Zinc finger protein 320 (ZNF320), Homo sapiens

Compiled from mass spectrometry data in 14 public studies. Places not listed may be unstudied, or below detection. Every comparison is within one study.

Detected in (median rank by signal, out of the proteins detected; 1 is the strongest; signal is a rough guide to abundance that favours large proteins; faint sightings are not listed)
* blastocyst	rank 350 of 5800 (1 study)
* 2-cell embryo	rank 380 of 6100 (1 study)
* SEM cells	rank 3400 of 8100 (1 study)
* BT-474 cells	rank 3000 of 5600 (1 study)
* MDA-MB-468 cells	rank 3700 of 5600 (1 study)
* SK-BR-3 cells	rank 3800 of 5600 (1 study)
* germinal vesicle oocytes	rank 3900 of 6000 (1 study)
* HFFF2 cells (Homo sapiens with Human betaherpesvirus 5)	rank 4600 of 6800 (1 study)
* MAST109 cells	rank 5700 of 8700 (1 study)
* KCNR cells	rank 5700 of 8700 (1 study)
* Merkel cell carcinoma xenograft tumor (Homo sapiens with Mus musculus)	rank 6500 of 11000 (1 study)
* HEK293 cells	rank 6200 of 9000 (2 studies, 4900 to 7400)

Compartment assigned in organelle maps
* nucleus	NCI-H1975 cells

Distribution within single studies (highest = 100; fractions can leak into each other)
* CAL-51 cells 100, HCC1419 cells 73, T47D cells 70, BT-20 cells 64, down to SUM149PT cells 53

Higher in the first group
* human LNCaP prostate cancer cells vs human RWPE-1 benign prostate epithelial cells | LNCaP prostate cancer cells vs benign RWPE-1 cells, both in MEM | 1.5-fold (n=3)

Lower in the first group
* human HT29 colorectal cancer cells | PHD2 and GSTP1 double knockout vs control | 1.8-fold (n=3)
* human LUHMES cells differentiated towards neurons in culture | day 15 of differentiation vs day 0, wild type | 1.7-fold (n=3)

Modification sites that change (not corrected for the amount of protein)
* S452 phosphorylation (A2RRD8): human pluripotent stem cells differentiating into cerebral organoids | 4 days vs 0 min of differentiation | 1.3-fold lower (n=4)
* S452 phosphorylation (A2RRD8): human pluripotent stem cells differentiating into cerebral organoids | 8 days vs 0 min of differentiation | 1.4-fold lower (n=4)